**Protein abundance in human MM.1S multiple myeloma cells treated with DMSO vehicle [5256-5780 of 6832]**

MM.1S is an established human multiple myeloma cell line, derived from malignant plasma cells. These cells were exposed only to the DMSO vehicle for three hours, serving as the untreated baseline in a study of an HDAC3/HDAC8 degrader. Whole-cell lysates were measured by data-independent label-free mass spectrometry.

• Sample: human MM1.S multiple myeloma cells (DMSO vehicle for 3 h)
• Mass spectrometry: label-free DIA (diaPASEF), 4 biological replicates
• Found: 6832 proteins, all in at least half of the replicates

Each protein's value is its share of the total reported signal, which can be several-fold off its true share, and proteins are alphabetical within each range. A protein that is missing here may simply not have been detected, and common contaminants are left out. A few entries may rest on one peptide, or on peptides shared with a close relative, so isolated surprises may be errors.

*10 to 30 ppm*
• ACSS2, Acetyl-coenzyme A synthetase, cytoplasmic
• ADAM17, Disintegrin and metalloproteinase domain-containing protein 17
• ALKBH3, Alpha-ketoglutarate-dependent dioxygenase alkB homolog 3
• ALKBH4, Alpha-ketoglutarate-dependent dioxygenase alkB homolog 4
• ANKRD13A, Ankyrin repeat domain-containing protein 13A
• AP1G2, AP-1 complex subunit gamma-like 2
• APPL2, DCC-interacting protein 13-beta
• ARMH3, Armadillo-like helical domain-containing protein 3
• ATG13, Autophagy-related protein 13
• ATP11C, Phospholipid-transporting ATPase IG
• AURKA, Aurora kinase A
• BET1L, BET1-like protein
• BLNK, B-cell linker protein
• BLTP3A, Bridge-like lipid transfer protein family member 3A
• BMP2K, BMP-2-inducible protein kinase
• BTD, Biotinidase
• CASP9, Caspase-9
• CAV2, Caveolin-2
• CBX8, Chromobox protein homolog 8
• CCNL1, Cyclin-L1
• CCR10, C-C chemokine receptor type 10
• CDC37L1, Hsp90 co-chaperone Cdc37-like 1
• CDK13, Cyclin-dependent kinase 13
• CDPF1, Cysteine-rich DPF motif domain-containing protein 1
• CDS2, Phosphatidate cytidylyltransferase 2
• CIAO3, Cytosolic iron-sulfur assembly component 3
• CKS2, Cyclin-dependent kinases regulatory subunit 2
• CLASRP, CLK4-associating serine/arginine rich protein
• CLK2, Dual specificity protein kinase CLK2
• CMC4, Cx9C motif-containing protein 4
• COA5, Cytochrome c oxidase assembly factor 5
• COQ6, Ubiquinone biosynthesis monooxygenase COQ6, mitochondrial
• COX14, Cytochrome c oxidase assembly protein COX14
• CPD, Carboxypeptidase D
• CST3, Cystatin-C
• CTU2, Cytoplasmic tRNA 2-thiolation protein 2
• CXXC4, CXXC-type zinc finger protein 4
• DCAKD, Dephospho-CoA kinase domain-containing protein
• DCLRE1C, Protein artemis
• DEGS1, Sphingolipid delta(4)-desaturase DES1
• DHX34, Probable ATP-dependent RNA helicase DHX34
• DLG2, Disks large homolog 2
• DNTTIP1, Deoxynucleotidyltransferase terminal-interacting protein 1
• DOCK7, Dedicator of cytokinesis protein 7
• DOCK9, Dedicator of cytokinesis protein 9
• DPAGT1, UDP-N-acetylglucosamine--dolichyl-phosphate N-acetylglucosaminephosphotransferase
• DPY30, Protein dpy-30 homolog
• EDEM2, ER degradation-enhancing alpha-mannosidase-like protein 2
• EEF2KMT, Protein-lysine N-methyltransferase EEF2KMT
• EIF4E3, Eukaryotic translation initiation factor 4E type 3
• EIF4G3, Eukaryotic translation initiation factor 4 gamma 3
• ELMO2, Engulfment and cell motility protein 2
• EMB, Embigin
• ENTPD4, Ectonucleoside triphosphate diphosphohydrolase 4
• FAM118A, Protein FAM118A
• FAM204A, Protein FAM204A
• FBXL15, F-box/LRR-repeat protein 15
• FEM1B, Protein fem-1 homolog B
• GAN, Gigaxonin
• GCHFR, GTP cyclohydrolase 1 feedback regulatory protein
• GGNBP2, Gametogenetin-binding protein 2
• GPN2, GPN-loop GTPase 2
• GTF2H3, General transcription factor IIH subunit 3
• HAUS4, HAUS augmin-like complex subunit 4
• HYCC2, Hyccin 2
• IMPA2, Inositol monophosphatase 2
• ING1, Inhibitor of growth protein 1
• ING4, Inhibitor of growth protein 4
• INTS4, Integrator complex subunit 4
• INTS5, Integrator complex subunit 5
• INTS8, Integrator complex subunit 8
• IREB2, Iron-responsive element-binding protein 2
• ISG20L2, Interferon-stimulated 20 kDa exonuclease-like 2
• JMJD1C, Probable JmjC domain-containing histone demethylation protein 2C
• KCNA3, Potassium voltage-gated channel subfamily A member 3
• KCNJ4, Inward rectifier potassium channel 4
• KDM3A, Lysine-specific demethylase 3A
• KHK, Ketohexokinase
• KRT20, Keratin, type I cytoskeletal 20
• LDB1, LIM domain-binding protein 1
• LHX6, LIM/homeobox protein Lhx6
• LIN9, Protein lin-9 homolog
• LUZP1, Leucine zipper protein 1
• LYSMD1, LysM and putative peptidoglycan-binding domain-containing protein 1
• LYSMD3, LysM and putative peptidoglycan-binding domain-containing protein 3
• MAFG, Transcription factor MafG
• MAPDA, N6-Methyl-AMP deaminase
• MAPKAPK3, MAP kinase-activated protein kinase 3
• MCRIP2, MAPK regulated corepressor interacting protein 2
• MED30, Mediator of RNA polymerase II transcription subunit 30
• MGAT3, Beta-1,4-mannosyl-glycoprotein 4-beta-N-acetylglucosaminyltransferase
• MICOS13, MICOS complex subunit MIC13
• MIF4GD, MIF4G domain-containing protein
• MKRN1, E3 ubiquitin-protein ligase makorin-1
• MLKL, Mixed lineage kinase domain-like protein
• MLYCD, Malonyl-CoA decarboxylase, mitochondrial
• MPC1, Mitochondrial pyruvate carrier 1
• MROH1, Maestro heat-like repeat-containing protein family member 1
• MRTFB, Myocardin-related transcription factor B
• MSL1, Male-specific lethal 1 homolog
• MTG1, Mitochondrial ribosome-associated GTPase 1
• MTHFR, Methylenetetrahydrofolate reductase (NADPH)
• MTRF1L, Peptide chain release factor 1-like, mitochondrial
• N4BP2, NEDD4-binding protein 2
• NAT1, Arylamine N-acetyltransferase 1
• NDOR1, NADPH-dependent diflavin oxidoreductase 1
• NDUFA1, NADH dehydrogenase [ubiquinone] 1 alpha subcomplex subunit 1
• NFRKB, Nuclear factor related to kappa-B-binding protein
• NGDN, Neuroguidin
• NKAPD1, Uncharacterized protein NKAPD1
• NLRP1, NACHT, LRR and PYD domains-containing protein 1
• NRROS, Transforming growth factor beta activator LRRC33
• NSD3, Histone-lysine N-methyltransferase NSD3
• NSMCE2, E3 SUMO-protein ligase NSE2
• OTUD7B, OTU domain-containing protein 7B
• PANK2, Pantothenate kinase 2, mitochondrial
• PCIF1, mRNA (2'-O-methyladenosine-N(6)-)-methyltransferase
• PEG10, Retrotransposon-derived protein PEG10
• PEX3, Peroxisomal biogenesis factor 3
• PHACTR4, Phosphatase and actin regulator 4
• PHKA2, Phosphorylase b kinase regulatory subunit alpha, liver isoform
• PIAS1, E3 SUMO-protein ligase PIAS1
• PIGX, GPI alpha-1,4-mannosyltransferase I, stabilizing subunit
• PIK3CA, Phosphatidylinositol 4,5-bisphosphate 3-kinase catalytic subunit alpha isoform
• PIK3R2, Phosphatidylinositol 3-kinase regulatory subunit beta
• PIP4K2C, Phosphatidylinositol 5-phosphate 4-kinase type-2 gamma
• PJA2, E3 ubiquitin-protein ligase Praja-2
• PLOD1, Procollagen-lysine,2-oxoglutarate 5-dioxygenase 1
• PNPLA6, Patatin-like phospholipase domain-containing protein 6
• POGK, Pogo transposable element with KRAB domain
• POLR3A, DNA-directed RNA polymerase III subunit RPC1
• POLR3B, DNA-directed RNA polymerase III subunit RPC2
• POMK, Protein O-mannose kinase
• PPP1R21, Protein phosphatase 1 regulatory subunit 21
• PRADC1, Protease-associated domain-containing protein 1
• PRMT7, Protein arginine N-methyltransferase 7
• PRR3, Proline-rich protein 3
• PTPN12, Tyrosine-protein phosphatase non-receptor type 12
• PXMP2, Peroxisomal membrane protein 2
• RAB28, Ras-related protein Rab-28
• RB1CC1, RB1-inducible coiled-coil protein 1
• RBM28, RNA-binding protein 28
• RC3H1, Roquin-1
• RHBDD2, Rhomboid domain-containing protein 2
• RINT1, RAD50-interacting protein 1
• RLN1, Prorelaxin H1
• RNASEL, 2-5A-dependent ribonuclease
• RNF13, E3 ubiquitin-protein ligase RNF13
• RNF31, E3 ubiquitin-protein ligase RNF31
• ROR2, Tyrosine-protein kinase transmembrane receptor ROR2
• RPP14, Ribonuclease P protein subunit p14
• RPS6KA5, Ribosomal protein S6 kinase alpha-5
• RPUSD4, Pseudouridylate synthase RPUSD4, mitochondrial
• RRAS2, Ras-related protein R-Ras2
• RRP8, Ribosomal RNA-processing protein 8
• SCNM1, Sodium channel modifier 1
• SCNN1G, Epithelial sodium channel subunit gamma
• SENP6, Sentrin-specific protease 6
• SH3BGRL2, SH3 domain-binding glutamic acid-rich-like protein 2
• SHKBP1, SH3KBP1-binding protein 1
• SIK3, Serine/threonine-protein kinase SIK3
• SLC25A17, Peroxisomal membrane protein PMP34
• SLC39A11, Zinc transporter ZIP11
• SLC9A6, Sodium/hydrogen exchanger 6
• SMPDL3A, Cyclic GMP-AMP phosphodiesterase SMPDL3A
• SNUPN, Snurportin-1
• SNX20, Sorting nexin-20
• SNX8, Sorting nexin-8
• SORT1, Sortilin
• SPINDOC, Spindlin interactor and repressor of chromatin-binding protein
• SPINK2, Serine protease inhibitor Kazal-type 2
• SRR, Serine racemase
• SRSF8, Serine/arginine-rich splicing factor 8
• STK11IP, Serine/threonine-protein kinase 11-interacting protein
• STK17A, Serine/threonine-protein kinase 17A
• SUPT7L, STAGA complex 65 subunit gamma
• TADA3, Transcriptional adapter 3
• TAMM41, Phosphatidate cytidylyltransferase, mitochondrial
• TBC1D7, TBC1 domain family member 7
• TCAF1, TRPM8 channel-associated factor 1
• TEAD1, Transcriptional enhancer factor TEF-1
• TESC, Calcineurin B homologous protein 3
• TFPT, TCF3 fusion partner
• THBS1, Thrombospondin-1
• THEMIS, Protein THEMIS
• TMEM102, Transmembrane protein 102
• TMEM51, Transmembrane protein 51
• TMEM9, Proton-transporting V-type ATPase complex assembly regulator TMEM9
• TP53I3, Quinone oxidoreductase PIG3
• TRAF7, E3 ubiquitin-protein ligase TRAF7
• TRIM33, E3 ubiquitin-protein ligase TRIM33
• TRIM41, E3 ubiquitin-protein ligase TRIM41
• TSPAN31, Tetraspanin-31
• TXNDC16, Thioredoxin domain-containing protein 16
• UBA7, Ubiquitin-like modifier-activating enzyme 7
• UCK1, Uridine-cytidine kinase 1
• UEVLD, Ubiquitin-conjugating enzyme E2 variant 3
• USF3, Basic helix-loop-helix domain-containing protein USF3
• VARS2, Valine--tRNA ligase, mitochondrial
• VIPAS39, Spermatogenesis-defective protein 39 homolog
• VMA22, Vacuolar ATPase assembly protein VMA22
• WASH6P, WAS protein family homolog 6
• YOD1, Ubiquitin thioesterase OTU1
• YY1AP1, YY1-associated protein 1
• ZC3H13, Zinc finger CCCH domain-containing protein 13
• ZCRB1, Zinc finger CCHC-type and RNA-binding motif-containing protein 1
• ZFC3H1, Zinc finger C3H1 domain-containing protein
• ZMYND11, Zinc finger MYND domain-containing protein 11
• ZNF451, E3 SUMO-protein ligase ZNF451
• ZNF800, Zinc finger protein 800

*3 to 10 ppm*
• ABCC4, ATP-binding cassette sub-family C member 4
• ABI2, Abl interactor 2
• ACSF2, Medium-chain acyl-CoA ligase ACSF2, mitochondrial
• ACSL1, Long-chain-fatty-acid--CoA ligase 1
• ACTN1, Alpha-actinin-1
• ADAM28, Disintegrin and metalloproteinase domain-containing protein 28
• AGAP1, Arf-GAP with GTPase, ANK repeat and PH domain-containing protein 1
• AKNA, Microtubule organization protein AKNA
• AKT1, RAC-alpha serine/threonine-protein kinase
• ALDH1L2, Mitochondrial 10-formyltetrahydrofolate dehydrogenase
• ALKBH8, tRNA (carboxymethyluridine(34)-5-O)-methyltransferase ALKBH8
• AMFR, E3 ubiquitin-protein ligase AMFR
• AMPD1, AMP deaminase 1
• AMPD3, AMP deaminase 3
• ANKLE2, Ankyrin repeat and LEM domain-containing protein 2
• AP4B1, AP-4 complex subunit beta-1
• APBB1IP, Amyloid beta A4 precursor protein-binding family B member 1-interacting protein
• APOBEC3D, DNA dC->dU-editing enzyme APOBEC-3D
• ARID1B, AT-rich interactive domain-containing protein 1B
• ASB3, Ankyrin repeat and SOCS box protein 3
• ATF7, Cyclic AMP-dependent transcription factor ATF-7
• ATG2A, Autophagy-related protein 2 homolog A
• ATM, Serine-protein kinase ATM
• ATP6AP2, Renin receptor
• ATP6V0A2, V-type proton ATPase 116 kDa subunit a 2
• ATP6V1B1, V-type proton ATPase subunit B, kidney isoform
• ATP9B, Probable phospholipid-transporting ATPase IIB
• ATR, Serine/threonine-protein kinase ATR
• B3GLCT, Beta-1,3-glucosyltransferase
• BAG4, BAG family molecular chaperone regulator 4
• BBX, HMG box transcription factor BBX
• BCOR, BCL-6 corepressor
• BICRAL, BRD4-interacting chromatin-remodeling complex-associated protein-like
• BRAP, BRCA1-associated protein
• BRD1, Bromodomain-containing protein 1
• BRD9, Bromodomain-containing protein 9
• BRWD1, Bromodomain and WD repeat-containing protein 1
• BTN2A1, Butyrophilin subfamily 2 member A1
• BTN3A2, Butyrophilin subfamily 3 member A2
• C12orf57, Protein C10
• C15orf39, Uncharacterized protein C15orf39
• C19orf25, UPF0449 protein C19orf25
• C1GALT1C1, C1GALT1-specific chaperone 1
• C1orf174, UPF0688 protein C1orf174
• C2orf69, Mitochondrial protein C2orf69
• C4BPA, C4b-binding protein alpha chain
• C8orf82, UPF0598 protein C8orf82
• CA8, Carbonic anhydrase-related protein
• CBX7, Chromobox protein homolog 7
• CCDC28A, Coiled-coil domain-containing protein 28A
• CD55, Complement decay-accelerating factor
• CDCA2, Cell division cycle-associated protein 2
• CDCA3, Cell division cycle-associated protein 3
• CDK16, Cyclin-dependent kinase 16
• CENPH, Centromere protein H
• CEP135, Centrosomal protein of 135 kDa
• CEP170, Centrosomal protein of 170 kDa
• CEP192, Centrosomal protein of 192 kDa
• CEP250, Centrosome-associated protein CEP250
• CFDP1, Craniofacial development protein 1
• CHCHD6, MICOS complex subunit MIC25
• CHUK, Inhibitor of nuclear factor kappa-B kinase subunit alpha
• CLDND1, Claudin domain-containing protein 1
• CLEC16A, Protein CLEC16A
• CLK3, Dual specificity protein kinase CLK3
• COG1, Conserved oligomeric Golgi complex subunit 1
• COG8, Conserved oligomeric Golgi complex subunit 8
• COMMD1, COMM domain-containing protein 1
• COX18, Cytochrome c oxidase assembly protein COX18, mitochondrial
• CSGALNACT2, Chondroitin sulfate N-acetylgalactosaminyltransferase 2
• CYREN, Cell cycle regulator of non-homologous end joining
• DDX11, ATP-dependent DNA helicase DDX11
• DDX31, ATP-dependent DNA helicase DDX31
• DDX52, Probable ATP-dependent RNA helicase DDX52
• DENND3, DENN domain-containing protein 3
• DENND4A, C-myc promoter-binding protein
• DESI1, Desumoylating isopeptidase 1
• DHRS13, Dehydrogenase/reductase SDR family member 13
• DHX35, Probable ATP-dependent RNA helicase DHX35
• DICER1, Endoribonuclease Dicer
• DIS3L, DIS3-like exonuclease 1
• DLGAP5, Disks large-associated protein 5
• DMXL1, DmX-like protein 1
• DNAJB14, DnaJ homolog subfamily B member 14
• DNLZ, DNL-type zinc finger protein
• DROSHA, Ribonuclease 3
• DUSP5, Dual specificity protein phosphatase 5
• DXO, Decapping and exoribonuclease protein
• EDEM1, ER degradation-enhancing alpha-mannosidase-like protein 1
• EMILIN1, EMILIN-1
• EMSY, BRCA2-interacting transcriptional repressor EMSY
• EOGT, EGF domain-specific O-linked N-acetylglucosamine transferase
• FABP6, Gastrotropin
• FAM184B, Protein FAM184B
• FAM20B, Glycosaminoglycan xylosylkinase
• FAM234B, Protein FAM234B
• FAM8A1, Protein FAM8A1
• FANCD2, Fanconi anemia group D2 protein
• FARP2, FERM, ARHGEF and pleckstrin domain-containing protein 2
• FAS, Tumor necrosis factor receptor superfamily member 6
• FASTKD3, FAST kinase domain-containing protein 3, mitochondrial
• FBXL12, F-box/LRR-repeat protein 12
• FBXO42, F-box only protein 42
• FBXO9, F-box only protein 9
• FDX2, Ferredoxin-2, mitochondrial
• FIGNL1, Fidgetin-like protein 1
• FOXJ2, Forkhead box protein J2
• FPGT, Fucose-1-phosphate guanylyltransferase
• FXYD5, FXYD domain-containing ion transport regulator 5
• GDAP2, Ganglioside-induced differentiation-associated protein 2
• GEMIN2, Gem-associated protein 2
• GGPS1, Geranylgeranyl pyrophosphate synthase
• GID4, Glucose-induced degradation protein 4 homolog
• GIGYF1, GRB10-interacting GYF protein 1
• GINS1, DNA replication complex GINS protein PSF1
• GIPC1, PDZ domain-containing protein GIPC1
• GMEB2, Glucocorticoid modulatory element-binding protein 2
• GNB4, Guanine nucleotide-binding protein subunit beta-4
• GPALPP1, GPALPP motifs-containing protein 1
• GPBP1, Vasculin
• GPN3, GPN-loop GTPase 3
• GRN, Progranulin
• GTF2H1, General transcription factor IIH subunit 1
• GTPBP6, Putative GTP-binding protein 6
• GYPC, Glycophorin-C
• HABP2, Factor VII-activating protease
• HAUS5, HAUS augmin-like complex subunit 5
• HDAC3, Histone deacetylase 3
• HDAC5, Histone deacetylase 5
• HEBP2, Heme-binding protein 2
• HJURP, Holliday junction recognition protein
• HLA-DPB1, HLA class II histocompatibility antigen, DP beta 1 chain
• HMG20B, SWI/SNF-related matrix-associated actin-dependent regulator of chromatin subfamily E member 1-related
• HPDL, 4-hydroxyphenylpyruvate dioxygenase-like protein
• HPS6, BLOC-2 complex member HPS6
• IFT20, Intraflagellar transport protein 20 homolog
• IMPACT, Protein IMPACT
• INTS15, Integrator complex subunit 15
• IPO13, Importin-13
• IRAG2, Inositol 1,4,5-triphosphate receptor associated 2
• IRF1, Interferon regulatory factor 1
• IVNS1ABP, Influenza virus NS1A-binding protein
• KANSL3, KAT8 regulatory NSL complex subunit 3
• KCTD18, BTB/POZ domain-containing protein KCTD18
• KIAA0040, Uncharacterized protein KIAA0040
• KIF18B, Kinesin-like protein KIF18B
• KIF21B, Kinesin-like protein KIF21B
• KIF3B, Kinesin-like protein KIF3B
• KLF3, Krueppel-like factor 3
• KLHDC4, Kelch domain-containing protein 4
• KMT2C, Histone-lysine N-methyltransferase 2C
• KNL1, Outer kinetochore KNL1 complex subunit KNL1
• L3MBTL2, Lethal(3)malignant brain tumor-like protein 2
• LAGE3, EKC/KEOPS complex subunit LAGE3
• LAMTOR5, Ragulator complex protein LAMTOR5
• LGALSL, Galectin-related protein
• LIG4, DNA ligase 4
• LIN37, Protein lin-37 homolog
• LMO4, LIM domain transcription factor LMO4
• LRRC1, Leucine-rich repeat-containing protein 1
• LRRK2, Leucine-rich repeat serine/threonine-protein kinase 2
• LZTR1, Leucine-zipper-like transcriptional regulator 1
• MACC1, Metastasis-associated in colon cancer protein 1
• MAN1A2, Mannosyl-oligosaccharide 1,2-alpha-mannosidase IB
• MAP3K20, Mitogen-activated protein kinase kinase kinase 20
• MAP3K7, Mitogen-activated protein kinase kinase kinase 7
• MBLAC2, Acyl-coenzyme A thioesterase MBLAC2
• MCM3AP, Germinal-center associated nuclear protein
• MED11, Mediator of RNA polymerase II transcription subunit 11
• MED12, Mediator of RNA polymerase II transcription subunit 12
• MED26, Mediator of RNA polymerase II transcription subunit 26
• MED28, Mediator of RNA polymerase II transcription subunit 28
• MED31, Mediator of RNA polymerase II transcription subunit 31
• MED6, Mediator of RNA polymerase II transcription subunit 6
• MED7, Mediator of RNA polymerase II transcription subunit 7
• MEF2A, Myocyte-specific enhancer factor 2A
• METTL15, 12S rRNA N(4)-cytidine methyltransferase METTL15
• METTL21A, Protein N-lysine methyltransferase METTL21A
• MFSD8, Major facilitator superfamily domain-containing protein 8
• MORF4L1, Mortality factor 4-like protein 1
• MPHOSPH8, M-phase phosphoprotein 8
• MPV17, Mitochondrial inner membrane protein Mpv17
• MRNIP, MRN complex-interacting protein
• MT-CO3, Cytochrome c oxidase subunit 3
• MTERF3, Transcription termination factor 3, mitochondrial
• MTIF3, Translation initiation factor IF-3, mitochondrial
• MTMR3, Phosphatidylinositol-3,5-bisphosphate 3-phosphatase MTMR3
• MTMR6, Phosphatidylinositol-3,5-bisphosphate 3-phosphatase MTMR6
• MUL1, Mitochondrial ubiquitin ligase activator of NFKB 1
• MZT1, Mitotic-spindle organizing protein 1
• NAA30, N-alpha-acetyltransferase 30
• NANP, N-acylneuraminate-9-phosphatase
• NDC1, Nucleoporin NDC1
• NEK6, Serine/threonine-protein kinase Nek6
• NFKBIE, NF-kappa-B inhibitor epsilon
• NFX1, Transcriptional repressor NF-X1
• NMNAT3, Nicotinamide/nicotinic acid mononucleotide adenylyltransferase 3
• NMT2, Glycylpeptide N-tetradecanoyltransferase 2
• NPRL3, GATOR1 complex protein NPRL3
• NSUN6, tRNA (cytosine(72)-C(5))-methyltransferase NSUN6
• OAS3, 2'-5'-oligoadenylate synthase 3
• OGFOD3, 2-oxoglutarate and iron-dependent oxygenase domain-containing protein 3
• OSBPL1A, Oxysterol-binding protein-related protein 1
• OSBPL2, Oxysterol-binding protein-related protein 2
• P4HTM, Transmembrane prolyl 4-hydroxylase
• PAN2, PAN2-PAN3 deadenylation complex catalytic subunit PAN2
• PCDH1, Protocadherin-1
• PDCL, Phosducin-like protein
• PEX6, Peroxisomal ATPase PEX6
• PICK1, PRKCA-binding protein
• PIP4P2, Type 2 phosphatidylinositol 4,5-bisphosphate 4-phosphatase
• PIP5K1C, Phosphatidylinositol 4-phosphate 5-kinase type-1 gamma
• PKNOX1, Homeobox protein PKNOX1
• PLEKHA5, Pleckstrin homology domain-containing family A member 5
• PLEKHF1, Pleckstrin homology domain-containing family F member 1
• PNPLA8, Calcium-independent phospholipase A2-gamma
• POC1A, POC1 centriolar protein homolog A
• POLR2D, DNA-directed RNA polymerase II subunit RPB4
• POLR2I, DNA-directed RNA polymerase II subunit RPB9
• PRKCB, Protein kinase C beta type
• PRPF18, Pre-mRNA-splicing factor 18
• PSMC3IP, Homologous-pairing protein 2 homolog
• PTAR1, Protein prenyltransferase alpha subunit repeat-containing protein 1
• RALGPS2, Ras-specific guanine nucleotide-releasing factor RalGPS2
• RANGRF, Ran guanine nucleotide release factor
• RARA, Retinoic acid receptor alpha
• RASGRP3, Ras guanyl-releasing protein 3
• RBFA, Putative ribosome-binding factor A, mitochondrial
• RBM4B, RNA-binding protein 4B
• RECQL5, ATP-dependent DNA helicase Q5
• REXO4, RNA exonuclease 4
• RFXAP, Regulatory factor X-associated protein
• RHBDF2, Inactive rhomboid protein 2
• RMC1, Regulator of MON1-CCZ1 complex
• RNF149, E3 ubiquitin-protein ligase RNF149
• RP9, Retinitis pigmentosa 9 protein
• RRP36, Ribosomal RNA processing protein 36 homolog
• RTN4IP1, NAD(P)H oxidoreductase RTN4IP1, mitochondrial
• RUBCN, Run domain Beclin-1-interacting and cysteine-rich domain-containing protein
• S100PBP, S100P-binding protein
• SCAI, Protein SCAI
• SCRN1, Secernin-1
• SETD2, Histone-lysine N-methyltransferase SETD2
• SFN, 14-3-3 protein sigma
• SIGMAR1, Sigma non-opioid intracellular receptor 1
• SIRPA, Tyrosine-protein phosphatase non-receptor type substrate 1
• SKA2, Spindle and kinetochore-associated protein 2
• SLC12A7, Solute carrier family 12 member 7
• SLC30A6, Zinc transporter 6
• SLC35A1, CMP-sialic acid transporter
• SLCO4A1, Solute carrier organic anion transporter family member 4A1
• SMG1, Serine/threonine-protein kinase SMG1
• SMIM7, Small integral membrane protein 7
• SMYD3, Histone-lysine N-methyltransferase SMYD3
• SP2, Transcription factor Sp2
• SPG7, Mitochondrial inner membrane m-AAA protease component paraplegin
• SPRYD7, SPRY domain-containing protein 7
• SPTY2D1, Protein SPT2 homolog
• STARD3, StAR-related lipid transfer protein 3
• STAT4, Signal transducer and activator of transcription 4
• STEAP3, Metalloreductase STEAP3
• STX10, Syntaxin-10
• STX18, Syntaxin-18
• SYNE2, Nesprin-2
• TAF10, Transcription initiation factor TFIID subunit 10
• TAF3, Transcription initiation factor TFIID subunit 3
• TAF5L, TAF5-like RNA polymerase II p300/CBP-associated factor-associated factor 65 kDa subunit 5L
• TAOK3, Serine/threonine-protein kinase TAO3
• TBC1D10A, TBC1 domain family member 10A
• TBC1D24, TBC1 domain family member 24
• TBC1D25, TBC1 domain family member 25
• TBP, TATA-box-binding protein
• TCF19, Transcription factor 19
• TCN2, Transcobalamin-2
• TECPR1, Tectonin beta-propeller repeat-containing protein 1
• TEFM, Transcription elongation factor, mitochondrial
• TGS1, Trimethylguanosine synthase
• TIMELESS, Protein timeless homolog
• TIMM10, Mitochondrial import inner membrane translocase subunit Tim10
• TIMM17A, Mitochondrial import inner membrane translocase subunit Tim17-A
• TM7SF2, Delta(14)-sterol reductase TM7SF2
• TMEM41B, Transmembrane protein 41B
• TMEM69, Transmembrane protein 69
• TMLHE, Trimethyllysine dioxygenase, mitochondrial
• TP53INP1, Tumor protein p53-inducible nuclear protein 1
• TRIM72, Tripartite motif-containing protein 72
• TRIT1, tRNA dimethylallyltransferase
• TRMT10A, tRNA methyltransferase 10 homolog A
• TRMT61B, tRNA (adenine(58)-N(1))-methyltransferase, mitochondrial
• TSC22D2, TSC22 domain family protein 2
• TSPAN7, Tetraspanin-7
• TTPAL, Alpha-tocopherol transfer protein-like
• TYW1, S-adenosyl-L-methionine-dependent tRNA 4-demethylwyosine synthase TYW1
• UBE2J2, Ubiquitin-conjugating enzyme E2 J2
• UBXN2A, UBX domain-containing protein 2A
• UPP1, Uridine phosphorylase 1
• UPRT, Uracil phosphoribosyltransferase homolog
• UQCC5, Ubiquinol-cytochrome c reductase complex assembly factor 5
• URGCP, Up-regulator of cell proliferation
• USP3, Ubiquitin carboxyl-terminal hydrolase 3
• UTP11, Probable U3 small nucleolar RNA-associated protein 11
• VGLL4, Transcription cofactor vestigial-like protein 4
• VPS26C, Vacuolar protein sorting-associated protein 26C
• VPS8, Vacuolar protein sorting-associated protein 8 homolog
• VRK2, Serine/threonine-protein kinase VRK2
• WDR24, GATOR2 complex protein WDR24
• WDR83OS, PAT complex subunit Asterix
• XBP1, X-box-binding protein 1
• XPO6, Exportin-6
• ZBTB43, Zinc finger and BTB domain-containing protein 43
• ZCCHC3, Zinc finger CCHC domain-containing protein 3
• ZNF346, Zinc finger protein 346
• ZNF609, Zinc finger protein 609
• ZNF740, Zinc finger protein 740
• ZSWIM8, Zinc finger SWIM domain-containing protein 8